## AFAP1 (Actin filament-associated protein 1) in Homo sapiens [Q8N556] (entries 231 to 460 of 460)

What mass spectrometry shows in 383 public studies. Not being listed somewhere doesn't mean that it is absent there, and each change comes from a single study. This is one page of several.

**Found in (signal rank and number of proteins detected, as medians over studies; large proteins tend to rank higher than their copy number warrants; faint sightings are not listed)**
U-87 MG cells  rank 5000 of 7900 (2 studies, 4800 to 5200)
HAP1 cells  rank 4900 of 7600 (1 study)
transplanted colon organoids  rank 4700 of 6700 (1 study)
ovarian tumor  rank 5200 of 8100 (2 studies, 4600 to 5900)
Caco-2 cells (Homo sapiens with Severe acute respiratory syndrome coronavirus 2)  rank 5000 of 7400 (1 study)
MCF10A cells  rank 5100 of 7400 (3 studies, 2900 to 5500)
Jurkat cells  rank 5300 of 7600 (2 studies)
Huh7 cells (Homo sapiens with Severe acute respiratory syndrome coronavirus 2)  rank 5300 of 7600 (1 study)
MAST109 cells  rank 5800 of 8700 (1 study)

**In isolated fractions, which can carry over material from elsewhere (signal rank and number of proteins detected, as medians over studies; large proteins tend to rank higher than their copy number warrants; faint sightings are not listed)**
IMR-90 cells, insoluble fraction  rank 620 of 7300 (1 study)
fibroblasts, nucleus (Homo sapiens with Murine respirovirus)  rank 810 of 6600 (1 study)
fibroblasts, nucleus  rank 920 of 6600 (1 study)
fibroblasts, organelles (Homo sapiens with Murine respirovirus)  rank 1100 of 6700 (1 study)
RPE1 cells, DNA-protein cross-links  rank 640 of 2200 (1 study)
glioblastoma cells, mitochondria-associated membranes  rank 1200 of 7500 (1 study)
RPE1 cells, chromatin  rank 1000 of 4600 (1 study)
iPSC-derived cortical neurons, insoluble fraction  rank 900 of 3200 (1 study)
fibroblasts, organelles  rank 1400 of 6700 (1 study)
engineered vascular tissue, ECM-enriched extract (guanidine)  rank 2200 of 7800 (1 study)

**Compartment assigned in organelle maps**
nucleus (UniProt gives cytoplasm and cytoskeleton)  U2OS cells, NCI-H1975 cells, NCI-H2009 cells, SGBS preadipocytes
cytoplasm  MRC-5 cells, fibroblasts
nucleosol (UniProt gives cytoplasm and cytoskeleton)  HCC827 cells

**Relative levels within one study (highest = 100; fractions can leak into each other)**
thyroid cancer cells 100, pleura cancer cell lines 42, central nervous system cancer cell lines 27, urinary tract cancer cells 25, down to haematopoietic and lymphoid cancer cell lines 5
BT-549 cells 100, HCC1954 cells 77, HCC1937 cells 77, HCC1569 cells 57, down to HCC70 cells 33
SUM149PT cells 100, MDA-MB-157 cells 93, BT-20 cells 66, HCC38 cells 62, down to T47D cells 26
MDA-MB-231 cells 100, SUM185PE cells 72, BT-549 cells 59, HCC1599 cells 54, down to MDA-MB-453 cells 23
hepatic stellate cells 100, liver sinusoidal endothelial cells 49
foreskin fibroblasts 100, embryoid bodies 40, induced pluripotent stem cells 33
foreskin fibroblasts 100, embryoid bodies 48, embryonic stem cells 35
foreskin fibroblasts 100, embryoid bodies 61, embryonic stem cells 45
RPMI-7951 cells 100, A375 cells 66, SK-MEL-1 cells 55, SH-4 cells 38, down to SK-MEL-3 cells 4
SU.86.86 cells 100, COR-L24 cells 86, KYSE-270 cells 9
iPSC-derived endothelial cells 100, HUVEC 36, induced pluripotent stem cells 4
RPE1 cells 100, U2OS cells 19, HCT116 cells 16, HEK293T cells 12
HLF cells 100, HepG2 cells 50, PH5CH hepatocytes 13, HLE cells 12, down to PLC/PRF/5 cells 1
NCI-H2030 cells 100, LPS141 cells 83, BLM cells 52, A431 cells 32, down to Jurkat cells 12
SW1990 cells 100, Panc 10.05 cells 64, PANC-1 cells 43, HPAC cells 36, down to MIA PaCa-2 cells 1
HLF cells 100, HepG2 cells 50, PH5CM-LTb1 cells 13, PH5CH cells 13, down to PLC/PRF/5 cells 1
NIH:OVCAR-3 cells 100, ES-2 cells 76, OVSAHO cells 26, SK-OV-3 cells 22, down to CaOV3 cells 17

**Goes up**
ITM2B knockdown vs control — migrasomes purified from human 786-O renal carcinoma cells — 1.7× (n=3)
SARS-CoV-2 infection vs mock, both vehicle-treated — primary normal human bronchial epithelial cells (NHBE) grown in culture — 1.6× (n=6)
BT-549 triple-negative breast cancer cells vs non-tumorigenic MCF-10A cells — human BT-549 breast cancer cells vs human MCF-10A breast epithelial cells — 7.5× (n=9)
SARS-CoV-2 infection (24 h) vs mock — human Calu-3 cells — 1.6× (n=3)
day 43 vs day 0 of differentiation — human cerebral organoids derived from stem cells — 1.3× (n=4)
day 70 vs day 0 of differentiation — human cerebral organoids derived from stem cells — 1.4× (n=4)
day 120 vs day 0 of differentiation — human cerebral organoids derived from stem cells — 1.4× (n=4)
cortical organoids (IDMA medium) vs undifferentiated iPSCs — 10-week cortical organoids differentiated from human induced pluripotent stem cells vs human induced pluripotent stem cells (UCLiOO017-A-1 line) — 34× (n=3)
cortical organoids (BrainPhys medium) vs undifferentiated iPSCs — 10-week cortical organoids differentiated from human induced pluripotent stem cells vs human induced pluripotent stem cells (UCLiOO017-A-1 line) — 7.7× (n=3)
Torin plus CK2 inhibitor vs Torin alone — cultured human cells (FamB set) — 1.3× (n=4)
14 days of differentiation (PBS) vs undifferentiated — human neural stem cells differentiated in culture for 14 days vs human neural stem cells in culture — 2.1× (n=3)
embryoid body differentiation vs undifferentiated stem cells — embryoid bodies differentiated from human H9 embryonic stem cells vs human H9 embryonic stem cells — 1.4× (n=3)
embryoid body differentiation vs undifferentiated stem cells — embryoid bodies differentiated from human HS980 embryonic stem cells vs human HS980 embryonic stem cells — 1.3× (n=3)
neoplastic parenchyma vs histologically healthy acinar parenchyma — microdissected parenchymal regions of pancreas from pancreatic ductal adenocarcinoma patients — 6.4× (n=9)
Sendai virus (8 h) vs uninfected — human fibroblast cells — 1.5× (n=2)
TGFB1 (10 ng/mL, 48 h) vs untreated — human HCCLM3 hepatocellular carcinoma cells — 1.9× (n=3)
MLN4924 (2 µM, 24 h) vs DMSO — human HEK293T cells — 1.6× (n=3)
miR-940 overexpression vs control pre-miR transfection — human HT-1080 fibrosarcoma cells — 1.7× (n=4)
DMAG-17 (3 days) vs untreated — proliferative early-passage human IMR90 lung fibroblasts — 1.6× (n=3)
Ngn2-induced neurons (18 days) vs hiPSCs — human hiPSC-derived Ngn2-induced neurons vs human hiPSCs — 14× (n=2)
day 1 vs day 0 of neuronal differentiation — H9 human embryonic stem cells differentiating into induced neurons by NGN2 induction — 2.7× (n=2)
day 2 vs day 0 of neuronal differentiation — H9 human embryonic stem cells differentiating into induced neurons by NGN2 induction — 4.9× (n=2)
day 4 vs day 0 of neuronal differentiation — H9 human embryonic stem cells differentiating into induced neurons by NGN2 induction — 5.4× (n=2)
day 6 vs day 0 of neuronal differentiation — H9 human embryonic stem cells differentiating into induced neurons by NGN2 induction — 6.5× (n=2); this study has 3 more such comparisons
day 7 of neuronal induction vs undifferentiated iPSCs — human iPSC-derived cells carrying doxycycline-inducible NGN2, cultured feeder-free — 21× (n=3)
day 14 of neuronal induction vs undifferentiated iPSCs — human iPSC-derived cells carrying doxycycline-inducible NGN2, cultured feeder-free — 14× (n=3)
JC polyomavirus infection (day 21) vs mock infection — small extracellular vesicles from the supernatant of human iPSC-derived astrocytes — 2.1× (n=4)
pro-fibrotic conditions (no bFGF, higher seeding density) vs control (bFGF) — decellularized extracellular matrix deposited by iPSC-derived cardiac fibroblasts — 2.1× (n=3)
day 60 vs day 5 of maturation, cTnC D65A mutant — human iPSC-derived cardiomyocytes — 7.8× (n=3)
iPSC-derived endothelial cells (day 21) vs undifferentiated iPSCs — human iPSC-derived endothelial cells vs human induced pluripotent stem cells — 26× (n=3)
day 17 of differentiation vs day 0 — human induced pluripotent stem cells differentiated into keratinocytes in culture — 4.6× (n=5)
day 3 of neuronal differentiation vs undifferentiated iPSCs — human KOLF2.1J iPSCs differentiated into neurons in culture — 12× (n=5)
day 7 of neuronal differentiation vs undifferentiated iPSCs — human KOLF2.1J iPSCs differentiated into neurons in culture — 22× (n=5)
day 10 of neuronal differentiation vs undifferentiated iPSCs — human KOLF2.1J iPSCs differentiated into neurons in culture — 18× (n=5)
day 14 of neuronal differentiation vs undifferentiated iPSCs — human KOLF2.1J iPSCs differentiated into neurons in culture — 15× (n=5); this study has 2 more such comparisons
day 3 vs day 0 of doxycycline-induced NGN3 differentiation — human NGN3-inducible iPSC-derived neurons (NGN3m line) differentiated in culture — quantified only in Day 3 (n=3)
day 5 vs day 0 of doxycycline-induced NGN3 differentiation — human NGN3-inducible iPSC-derived neurons (NGN3m line) differentiated in culture — quantified only in Day 5 (n=3)
day 5 vs day 3 of doxycycline-induced NGN3 differentiation — human NGN3-inducible iPSC-derived neurons (NGN3m line) differentiated in culture — 3.1× (n=3)
day 4 of differentiation vs day 0 iPSCs — human Ff-I01 iPSCs differentiated into hepatocyte-like cells in 2D culture — 2.4× (n=2)
day 7 of differentiation vs day 0 iPSCs — human Ff-I01 iPSCs differentiated into hepatocyte-like cells in 2D culture — 1.5× (n=3)
chronic BRAF-inhibitor resistant vs parental, both DMSO-treated — human K029A melanoma cells — 15× (n=3)
50 µM forskolin (24 h) vs ethanol solvent control — human KGN granulosa tumor cells — 1.7× (n=3)
compound T (48 h) vs DMSO — human LNCaP cells — 1.8× (n=3)
day 15 of differentiation vs day 0, wild type — human LUHMES cells differentiated towards neurons in culture — 7.1× (n=3)
lung tumor vs normal tumor-adjacent tissue — lung tissue of non-small cell lung cancer patients — 1.9× (n=25)
co-culture with MDA-MB-231 cells (24 h, Transwell) vs culture alone — human MCF7 breast cancer cells — 1.5× (n=3)
STARD7 shRNA knockdown vs control shRNA — human MCF7 breast cancer cells — 1.6× (n=3)
3T3-L1A-derived extracellular vesicles (2 µg/ml, 48 h) vs untreated — human MCF-7 breast cancer cells — 2.5× (n=9)
long-term estrogen-deprived (LTED) cells in their own estrogen-free medium vs parental cells in normal medium — human MCF7 breast cancer cells — 1.5× (n=3)
long-term estrogen deprivation vs parental regular medium — human MCF7 breast cancer cells — 1.7× (n=3)
MDA-MB-231 triple-negative breast cancer cells vs non-tumorigenic MCF-10A cells — human MDA-MB-231 breast cancer cells vs human MCF-10A breast epithelial cells — 15× (n=9)
day 120 vs day 40 in hSYN1::dTomato+ neurons — hSYN1::dTomato-positive cells FACS-sorted from telencephalic organoids grown from human H9 dual reporter stem cells — 1.5× (n=3)
BCL2 inhibitor (72 h) vs DMSO — human high-grade serous ovarian cancer cells — 1.8× (n=3)
RMC-7977 (168 h) vs DMSO — human PANC-1 pancreatic cancer cells — 1.6× (n=3)
long-term zinc treatment vs untreated — human PC-3 prostate cancer cells — 2.1× (n=3)
12 h after enzymatic dissociation vs undissociated monolayer — human induced pluripotent stem cell-derived retinal pigment epithelium monolayers — 1.5× (n=3)
48 h after enzymatic dissociation vs undissociated monolayer — human induced pluripotent stem cell-derived retinal pigment epithelium monolayers — 1.6× (n=3)
10 µM TCBPA vs DMSO (8 days) — in vitro differentiated human SGBS adipocytes — 1.6× (n=4)
differentiated vs undifferentiated, wild type — human SH-SY5Y neuroblastoma cells — 1.6× (n=3)
3D culture vs 2D culture — human SK-HEP-1 hepatocellular carcinoma cells — 2.5× (n=4)
acidic pH 6.4 vs pH 7.4, both in hypoxia — human SW1222 colorectal cancer cells — 1.6× (n=3)
day 60 vs day 40 — intact dorsal forebrain-enriched telencephalic organoids grown from human H9 embryonic stem cells — 1.5× (n=3)
day 90 vs day 60 — intact dorsal forebrain-enriched telencephalic organoids grown from human H9 embryonic stem cells — 1.5× (n=3)
40 nM bis-HTE-dd-cGAMP for 18 h vs untreated — human THP-1 monocytic cells — 5.9× (n=4)
tRNALeu(TAA) transfection vs no tRNA, both with 100 nM camptothecin — human TOV-112D ovarian cancer cells treated with transfection reagent — 1.6× (n=3)
etoposide-resistant WERI-ETOR vs parental WERI-RB1 — human WERI-RB1 retinoblastoma cells — 2.1× (n=5)

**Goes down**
vemurafenib (24 h) vs untreated — human A375 melanoma cells — 2.4× (n=3)
riboflavin-deficient vs 1 µM riboflavin medium, 144 h — human A375 melanoma cells — 1.6× (n=5)
BRAF-inhibitor-resistant A375R vs parental A375, both DMSO-treated — BRAF-inhibitor-resistant human A375R melanoma cells selected with PLX4032 vs human A375 melanoma cells — 1.6× (n=4)
gefitinib (48 h) vs untreated, both with control siRNA — human A431 epidermoid carcinoma cells — 1.3× (n=3)
influenza A virus infection (18 h) vs mock — human A549 cells — 1.5× (n=3)
adipogenic differentiation (14 days) vs undifferentiated — human bone marrow-derived mesenchymal stromal cells expanded in culture — 4.5× (n=5)
doxycycline-induced EWSR1-FLI1 knockdown vs untreated — human CHLA-10 Ewing sarcoma cells with doxycycline-inducible EWSR1-FLI1 shRNA — 2.8× (n=3)
covalent PIN1 inhibitor CL41 vs DMSO — cultured human cells — 1.4× (n=2)
rosiglitazone vs solvent control — adipocytes differentiated in culture from stromal vascular fraction cells of human subcutaneous adipose tissue — 1.5× (n=7)
doxycycline-induced EWSR1-FLI1 knockdown vs untreated — human EW-7 Ewing sarcoma cells with doxycycline-inducible EWSR1-FLI1 shRNA — 1.7× (n=3)
BRG1 knockout after 8 months vs early time point — human HCT116 colorectal cancer cells — 1.4× (n=2)
induced hepatocytes vs iPSCs, both control — induced hepatocytes differentiated from human iPSCs in culture vs human induced pluripotent stem cells — 1.9× (n=5)
iPSC 201B7 vs parental dermal fibroblasts — human induced pluripotent stem cells 201B7 vs human dermal fibroblasts HDF1388 in culture — 2.8× (n=3)
differentiation day 1 (24 h) vs proliferating myoblasts (day -1) — immortalized human KM155C25 skeletal muscle satellite cells — 1.7× (n=3)
differentiation day 2 (48 h) vs proliferating myoblasts (day -1) — immortalized human KM155C25 skeletal muscle satellite cells — 1.7× (n=3)
differentiation day 3 (72 h) vs proliferating myoblasts (day -1) — immortalized human KM155C25 skeletal muscle satellite cells — 1.8× (n=3)
differentiation day 4 (96 h) vs proliferating myoblasts (day -1) — immortalized human KM155C25 skeletal muscle satellite cells — 1.8× (n=3)
hepatocellular carcinoma vs intrahepatic cholangiocarcinoma on normal liver — fresh-frozen tumour tissue from patients with liver or bile duct cancers — 35× (n=6)
PLXNB2 siRNA knockdown vs control siRNA, both as clusters — human MDA-MB-231 breast cancer cells — 1.6× (n=3)
radioresistant vs parental (radiosensitive) — human MDA-MB-231 triple-negative breast cancer cells — 2.8× (n=3)
IGF1 supplementation vs none, day 7 of differentiation — primary human myotubes differentiated in culture from skeletal muscle myoblasts in serum-free medium — 2.1× (n=4)
IGF1 supplementation vs none, day 8 of differentiation — primary human myotubes differentiated in culture from skeletal muscle myoblasts in serum-free medium — 2.2× (n=4)
IGF1 supplementation vs none, day 9 of differentiation — primary human myotubes differentiated in culture from skeletal muscle myoblasts in serum-free medium — 1.7× (n=4)
doxycycline-induced CDS2 knockout vs DMSO vehicle — human OMM2.5 uveal melanoma cells expressing Cas9 with a doxycycline-inducible CDS2 sgRNA — 1.3× (n=3)
day 8 vs day 0 of neuronal induction, 2D culture — human ReNcell neural stem cells differentiated into neurons — 1.6× (n=2)
day 3 vs day 0 of neuronal induction, 3D culture — human ReNcell neural stem cells differentiated into neurons — 1.9× (n=2)
day 8 vs day 0 of neuronal induction, 3D culture — human ReNcell neural stem cells differentiated into neurons — 1.7× (n=2)
day 18 vs day 0 of neuronal induction, 3D culture — human ReNcell neural stem cells differentiated into neurons — 1.8× (n=2)
palbociclib alone (enlarged) vs palbociclib plus Torin1 for 6 days — human RPE1 cells arrested in G1 with palbociclib — 1.5× (n=3)
differentiation for 10 days vs undifferentiated, wild type — human SH-SY5Y neuroblastoma cells — 3.1× (n=3)
CDS2 knockout vs control sgRNA — human SK-MEL-2 melanoma cells — 1.6× (n=4)
MZ1-resistant vs parental — human SUM159 breast cancer cells — 3.9× (n=4)
day 120 vs day 90 — intact dorsal forebrain-enriched telencephalic organoids grown from human H9 embryonic stem cells — 1.4× (n=3)
2% DMSO vs N2B27 medium without DMSO — human naive pluripotent stem cells differentiated in 2D culture toward trophectoderm — 2×
10 µM L41 (72 h) vs untreated — human U251 glioblastoma cells — 1.5× (n=3)
TBXT-inhibiting DARPin D4 vs control DARPin E3_5, both with non-targeting sgRNA — human UM-Chor1 chordoma cells expressing Cas9 — 1.7× (n=3)
TBXT-inhibiting DARPin D4 vs control DARPin E3_5, both with IGFBP3 knockout — human UM-Chor1 chordoma cells expressing Cas9 — 1.6× (n=3)

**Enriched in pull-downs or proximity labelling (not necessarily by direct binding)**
HA-SARS-CoV ORF9b pull-down vs control pull-down — anti-HA pull-downs from human A549 cells expressing HA-tagged viral proteins — 5.5× (n=4)
FLAG-PLIN5 pull-down vs FLAG-β-Gal pull-down — anti-FLAG pull-downs from human AC16 cardiomyocytes — 7.3× (n=3)
anti-CCT3 IP vs mock IgG IP, nuclear fraction — pull-downs from the nuclear fraction of DSP-crosslinked human HEK293-F cells — quantified only in nucleus CCT3 (n=4)
RPL19-9xFLAG pull-down vs parental HEK293T pull-down — anti-FLAG pull-downs from human HEK293T cells — 2.6× (n=4)
FLAG-TAZ S89A pull-down vs GFP control pull-down — anti-FLAG pull-downs from human umbilical vein endothelial cells (HUVECs) transduced with adenovirus — 3.6× (n=3)
BRCA1 lacking exon 11 pull-down vs empty vector pull-down — anti-TY-1 pull-downs from human RPE1 hTERT TP53-/- BRCA1-/- cells with dox-inducible BRCA1 constructs — quantified only in BRCA1 delta11 (n=3)

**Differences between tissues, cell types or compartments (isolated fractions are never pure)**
late vs early endosomes, infected without amphotericin B — Homo sapiens A549 cells — 1.9× lower (n=3)
cancer-associated fibroblasts vs cancer cell lines — Homo sapiens — 3.6× higher (n=3)
fibroblasts vs embryonic stem cells — Homo sapiens — 3.1× higher (n=3)
fibroblasts vs iPSCs — Homo sapiens — 2.9× higher (n=3)
foreskin fibroblasts vs H9 embryonic stem cells — Homo sapiens — 2.8× higher (n=3)
foreskin fibroblasts vs HS980 embryonic stem cells — Homo sapiens — 2.1× higher (n=3)
nuclear vs cytoplasmic fraction, mock-infected — Homo sapiens foreskin fibroblasts — 1.7× lower (n=3)
immortalized HCMEC/D3 cells vs primary HBMVEC — Homo sapiens — 2.1× lower (n=3)
hepatic stellate cells vs hepatocytes — Homo sapiens — quantified only in Stellate cells (n=3)
HepG2 cells vs PH5CH hepatocytes — Homo sapiens — 3.5× higher (n=3)
HUVECs vs iPSCs — Homo sapiens — 10× higher (n=3)
neurites vs somata, wild-type ZNF804A — Homo sapiens iPSC-derived cortical neurons — 4.6× higher (n=5)
KURAMOCHI vs NIHOVCAR3 cells — Homo sapiens — 4.9× lower (n=6)
hSYN1::dTomato+ neurons vs SOX2::EGFP+ progenitors at day 60 — Homo sapiens — 2× higher (n=3)
hSYN1::dTomato+ neurons vs SOX2::EGFP+ progenitors at day 90 — Homo sapiens — 1.9× higher (n=3)
hSYN1::dTomato+ neurons vs SOX2::EGFP+ progenitors at day 120 — Homo sapiens — 2.5× higher (n=3)
fibroblast-like synoviocytes vs mesenchymal stromal cells — Homo sapiens — 4× lower (n=5)

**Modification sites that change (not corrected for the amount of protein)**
S264 phosphorylation (Q8N556): 10% serum (10 min) vs untreated — human DLD-1 cells — 10× lower (n=4)
S264 phosphorylation (Q8N556): MRTX1257 (24 h) vs DMSO — human NCI-H358 lung cancer cells — 1.7× lower (n=4)
S264 phosphorylation (Q8N556): MRTX1257 (72 h) vs DMSO — human NCI-H358 lung cancer cells — 1.6× lower (n=4)
S264 phosphorylation (Q8N556): calcium ionophore-derived EVs (30 min) vs PBS — human HMEC-1 microvascular endothelial cells — 1.5× lower (n=3)
S264 phosphorylation (Q8N556): 500 nM HSND80 (4 h) vs DMSO — human MDA-MB-231 breast cancer cells — 1.9× lower (n=4)
S264 phosphorylation (Q8N556): DYRK1B-SFB overexpression (doxycycline, 36 h) vs DYRK1B control line — human RPE1 epithelial cells — 1.3× lower (n=2)
S265 phosphorylation (Q8N556): 500 nM HSND80 (4 h) vs DMSO — human MDA-MB-231 breast cancer cells — 2× lower (n=4)
S265 phosphorylation (Q8N556): vvDD-IL2 vaccinia virus infection vs mock — human PANC-1 pancreatic carcinoma cells — 1.4× higher (n=4)
S265 phosphorylation (Q8N556): DYRK1B-SFB overexpression (doxycycline, 36 h) vs DYRK1B control line — human RPE1 epithelial cells — 1.3× lower (n=2)
S277 phosphorylation (Q8N556): 10% serum (10 min) vs untreated — human cardiac myocytes (HCM) in culture — 110× higher (n=4)
S277 phosphorylation (Q8N556): vvDD-IL2 vaccinia virus infection vs mock — human PANC-1 pancreatic carcinoma cells — 1.6× higher (n=4)
S282 phosphorylation (Q8N556): 10% serum (10 min) vs untreated — human cardiac myocytes (HCM) in culture — 2.3× lower (n=4)
S282 phosphorylation (Q8N556): 10% serum (10 min) vs untreated — human MIA PaCa-2 cells — 11× lower (n=4)
S282 phosphorylation (Q8N556): 10 µM ALGERNON (72 h) vs untreated — human U251 glioblastoma cells — 2× lower (n=4)
S283 phosphorylation (Q8N556): 10% serum (10 min) vs untreated — human MIA PaCa-2 cells — 20× higher (n=4)
S336 and/or T337 phosphorylation (Q8N556): 2 µM rosiglitazone vs solvent control — differentiated human SGBS adipocytes at day 12 — 1.8× lower (n=4)
S342 and/or S343 phosphorylation (Q8N556): USP7 inhibitor (2 h) vs untreated — human retinal pigment epithelial cells — 1.5× lower (n=3)
S342 and/or S343 phosphorylation (Q8N556): USP7 inhibitor (4 h) vs untreated — human retinal pigment epithelial cells — 1.4× lower (n=2)
S342 and/or S343 phosphorylation (Q8N556): okadaic acid vs untreated — human retinal pigment epithelial cells — 1.9× lower (n=3)
S342 and/or S343 phosphorylation (Q8N556): 10 µM L41 (72 h) vs untreated — human U251 glioblastoma cells — 3.4× lower (n=4)
S343 phosphorylation (Q8N556): 10% serum (10 min) vs untreated — human cardiac myocytes (HCM) in culture — 190× lower (n=4)
S548 phosphorylation (Q8N556): CRP-XL (10 µg/ml, 5 min) vs resting — washed blood platelets from healthy adult volunteers — 2× higher (n=5)
S548 phosphorylation (Q8N556): 10% serum (10 min) vs untreated — human HaCaT cells — 1.7× higher (n=4)
S548 phosphorylation (Q8N556): vvDD-IL2 vaccinia virus infection vs mock — human PANC-1 pancreatic carcinoma cells — 1.3× higher (n=4)
S548 phosphorylation (Q8N556): okadaic acid vs untreated — human retinal pigment epithelial cells — 1.4× higher (n=3)
S548 phosphorylation (Q8N556): DYRK1A(WT)-SFB overexpression vs parental — human RPE-1 retinal pigment epithelial cells — 1.6× higher (n=4)
S548 phosphorylation (Q8N556): kinase-dead DYRK1A(K188R)-SFB vs wild-type DYRK1A-SFB overexpression — human RPE-1 retinal pigment epithelial cells — 2.1× lower (n=4)
S548 phosphorylation (Q8N556): MRTX1257 (24 h) vs DMSO — human SW837 colorectal cancer cells — 1.3× lower (n=4)
S661 and/or T663 and/or S664 phosphorylation (Q8N556): okadaic acid vs untreated — human retinal pigment epithelial cells — 1.4× lower (n=3)
S664 phosphorylation (Q8N556): hypoxia and glucose deprivation vs normoxia and glucose-replete — human 5637 bladder cancer cells — 2× lower (n=3)
S664 phosphorylation (Q8N556): 10% serum (10 min) vs untreated — human cardiac myocytes (HCM) in culture — 3.1× lower (n=4)
S664 phosphorylation (Q8N556): 10% serum (10 min) vs untreated — human MIA PaCa-2 cells — 4.5× lower (n=4)
S664 phosphorylation (Q8N556): DYRK1A(WT)-SFB overexpression vs parental — human RPE-1 retinal pigment epithelial cells — 2.2× higher (n=4)
S664 phosphorylation (Q8N556): kinase-dead DYRK1A(K188R)-SFB vs wild-type DYRK1A-SFB overexpression — human RPE-1 retinal pigment epithelial cells — 3.2× lower (n=4)
S664 phosphorylation (Q8N556): 10 µM ALGERNON (72 h) vs untreated — human U251 glioblastoma cells — 2.2× lower (n=4)
S664 and/or S665 phosphorylation (Q8N556): 2 µM rosiglitazone vs solvent control — differentiated human SGBS adipocytes at day 12 — 1.7× lower (n=4)
S665 phosphorylation (Q8N556): CT45 siRNA vs control siRNA, untreated — human 59M ovarian cancer cells — 2.2× higher (n=4)
S665 phosphorylation (Q8N556): CT45 siRNA vs control siRNA, carboplatin — human 59M ovarian cancer cells — 2.3× higher (n=4)
S665 phosphorylation (Q8N556): DYRK1A(WT)-SFB overexpression vs parental — human RPE-1 retinal pigment epithelial cells — 3.1× higher (n=4)
S665 phosphorylation (Q8N556): kinase-dead DYRK1A(K188R)-SFB vs wild-type DYRK1A-SFB overexpression — human RPE-1 retinal pigment epithelial cells — 3.3× lower (n=4)
S668 phosphorylation (Q8N556): CRP-XL (10 µg/ml, 5 min) vs resting — washed blood platelets from healthy adult volunteers — 1.5× lower (n=5)
S668 phosphorylation (Q8N556): Salmonella infection (30 min) vs uninfected — human HCT116 cells — 1.5× lower (n=3)
S668 phosphorylation (Q8N556): DYRK1A(WT)-SFB overexpression vs parental — human RPE-1 retinal pigment epithelial cells — 2× higher (n=4)
S668 phosphorylation (Q8N556): kinase-dead DYRK1A(K188R)-SFB vs wild-type DYRK1A-SFB overexpression — human RPE-1 retinal pigment epithelial cells — 2.7× lower (n=4)
S668 phosphorylation (Q8N556): differentiated adipocytes (solvent) vs preadipocytes — differentiated human SGBS adipocytes at day 12 vs human SGBS preadipocytes — 2.4× lower (n=4)
S668 phosphorylation (Q8N556): 8 days vs 0 min of differentiation — human pluripotent stem cells differentiating into cerebral organoids — 2.9× higher (n=4)
S679 phosphorylation (Q8N556): USP7 inhibitor (4 h) vs untreated — human retinal pigment epithelial cells — 1.5× lower (n=2)
S679 phosphorylation (Q8N556): okadaic acid vs untreated — human retinal pigment epithelial cells — 1.8× lower (n=3)
S679 phosphorylation (Q8N556): DYRK1A(WT)-SFB overexpression vs parental — human RPE-1 retinal pigment epithelial cells — 1.5× higher (n=4)
S679 phosphorylation (Q8N556): kinase-dead DYRK1A(K188R)-SFB vs wild-type DYRK1A-SFB overexpression — human RPE-1 retinal pigment epithelial cells — 1.7× lower (n=4)
S704 phosphorylation (Q8N556): DYRK1A(WT)-SFB overexpression vs parental — human RPE-1 retinal pigment epithelial cells — 3.3× higher (n=4)
S704 phosphorylation (Q8N556): kinase-dead DYRK1A(K188R)-SFB vs wild-type DYRK1A-SFB overexpression — human RPE-1 retinal pigment epithelial cells — 2.9× lower (n=4)
S711 phosphorylation (Q8N556): 10% serum (10 min) vs untreated — human HaCaT cells — 1.9× lower (n=4)
S711 phosphorylation (Q8N556): MRTX1257 (24 h) vs DMSO — human MIA PaCa-2 pancreatic cancer cells — 1.6× lower (n=4)
S711 phosphorylation (Q8N556): vvDD-IL2 vaccinia virus infection vs mock — human PANC-1 pancreatic carcinoma cells — 1.5× lower (n=4)
S711 phosphorylation (Q8N556): copanlisib (24 h) vs vehicle control (24 h) — human pancreatic ductal adenocarcinoma cells — 3× lower (n=3)
S711 phosphorylation (Q8N556): copanlisib plus subasumstat (24 h) vs vehicle control (24 h) — human pancreatic ductal adenocarcinoma cells — 1.7× lower (n=3)
S711 phosphorylation (Q8N556): DYRK1B-SFB overexpression (doxycycline, 36 h) vs DYRK1B control line — human RPE1 epithelial cells — 2.3× lower (n=2)
S711 phosphorylation (Q8N556): MRTX1257 (24 h) vs DMSO — human SW837 colorectal cancer cells — 1.4× lower (n=4)
T315 phosphorylation (Q8N556): okadaic acid vs untreated — human retinal pigment epithelial cells — 4.2× higher (n=3)
T341 and/or S342 phosphorylation (Q8N556): 2 µM rosiglitazone vs solvent control — differentiated human SGBS adipocytes at day 12 — 1.8× lower (n=4)
T546 phosphorylation (Q8N556): 10% serum (10 min) vs untreated — human MIA PaCa-2 cells — 21× higher (n=4)
T663 phosphorylation (Q8N556): CT45 siRNA vs control siRNA, carboplatin — human 59M ovarian cancer cells — 2.5× higher (n=4)
T689 phosphorylation (Q8N556): 10% serum (10 min) vs untreated — human cardiac myocytes (HCM) in culture — 110× lower (n=4)
Y353 phosphorylation (Q8N556): 10% serum (10 min) vs untreated — human MIA PaCa-2 cells — 2.2× lower (n=4)